Title: LPA3 – Protein LPA3, Arabidopsis thaliana

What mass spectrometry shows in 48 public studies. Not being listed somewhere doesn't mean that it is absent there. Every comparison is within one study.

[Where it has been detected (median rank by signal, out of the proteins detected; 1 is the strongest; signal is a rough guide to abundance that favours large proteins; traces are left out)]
* rosette — no. 610 of 3100 (4 studies, 380 to 1200)
* shoot — no. 940 of 4400 (5 studies, 750 to 1400)
* seedling — no. 1100 of 4300 (15 studies, middle half 830 to 1500)
* leaf epidermis (Arabidopsis thaliana with Fusarium graminearum) — no. 1000 of 3600 (1 study)
* leaf — no. 890 of 2700 (12 studies, middle half 720 to 1100)
* seedling (Arabidopsis thaliana with Actinacidiphila cocklensis) — no. 900 of 2400 (1 study)
* seedling (Arabidopsis thaliana with Actinacidiphila bryophytorum) — no. 920 of 2400 (1 study)
* leaf epidermis — no. 1400 of 3700 (1 study)
* whole plant — no. 1600 of 4600 (5 studies, 980 to 1800)
* seed — no. 2900 of 7800 (1 study)
* root — no. 5000 of 7300 (2 studies, 4500 to 5500)

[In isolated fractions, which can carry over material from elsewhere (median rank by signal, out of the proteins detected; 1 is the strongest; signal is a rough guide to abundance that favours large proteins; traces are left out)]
* leaf, ammonium sulfate fraction — no. 91 of 1300 (1 study)
* leaf, thylakoid membranes — no. 250 of 1600 (2 studies, 220 to 270)
* shoot, thylakoids — no. 390 of 2600 (1 study)
* chloroplasts — no. 980 of 3700 (1 study)

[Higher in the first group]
* 24 h white light vs 0 h (etiolated) [whole seedlings of Arabidopsis thaliana Col-0 grown 3 days in the dark]: 2.3× (n=3)
* 48 h white light vs 0 h (etiolated) [whole seedlings of Arabidopsis thaliana Col-0 grown 3 days in the dark]: 4× (n=3)
* 72 h white light vs 0 h (etiolated) [whole seedlings of Arabidopsis thaliana Col-0 grown 3 days in the dark]: 3.5× (n=3)
* 96 h white light vs 0 h (etiolated) [whole seedlings of Arabidopsis thaliana Col-0 grown 3 days in the dark]: 2.9× (n=3)
* 150 mM NaCl for 2 days vs untreated, in Col-0 [seedlings of Arabidopsis thaliana Col-0]: 2.6× (n=3)
* light-grown vs dark-grown [Arabidopsis thaliana cell suspension cultures]: 2.4× (n=4)

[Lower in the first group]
* ciaf1-1 mutant vs wild type Col-0 [leaves of mature rosette of Arabidopsis thaliana]: 1.4× (n=2)
* gun1-101 clpc1 double mutant (20 days) vs wild type (11 days) [seedlings of Arabidopsis thaliana Col-0]: 2.6× (n=3)
* lincomycin vs untreated, in Col-0 [6-day-old Arabidopsis thaliana Col-0 seedlings]: 10× (n=3)
* lincomycin vs untreated, in gun1-102 mutant [6-day-old Arabidopsis thaliana gun1-102 mutant seedlings]: 9.4× (n=3)
* var1-1 mutant vs wild type, under cold stress at 12 °C [whole Arabidopsis thaliana plants]: quantified only in WT cold (n=3)
* proUBQ10::sfGFP-MfnG (OMY-producing) vs wild type [shoots of 14-day-old Arabidopsis thaliana seedlings grown on MS Gelzan plates]: 1.8× (n=3)
* nitrogen starvation vs control with nitrogen [Arabidopsis thaliana Col-0 plants]: 2× (n=4)
* carbon starvation vs control with carbon, in atg5 knockout [Arabidopsis thaliana plants]: 1.7× (n=4)
* nitrogen starvation vs control with nitrogen, in atg5 knockout [Arabidopsis thaliana plants]: 3.4× (n=4)
* nitrogen starvation vs control with nitrogen, in atg7 knockout [Arabidopsis thaliana plants]: 2.4× (n=4); this study has 2 more such comparisons